Tc00.1047053508693.50 (Amidinotransferase) in Trypanosoma cruzi

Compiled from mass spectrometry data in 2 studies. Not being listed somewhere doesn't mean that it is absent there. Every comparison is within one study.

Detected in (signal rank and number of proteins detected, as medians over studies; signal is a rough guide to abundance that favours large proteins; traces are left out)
- epimastigotes | rank 21 of 7500 (1 study)
- amastigotes | rank 34 of 4700 (1 study)
- trypomastigotes | rank 32 of 3400 (1 study)
- cultured cells | rank 74 of 1900 (1 study)
- cultured cells | rank 160 of 1900 (1 study)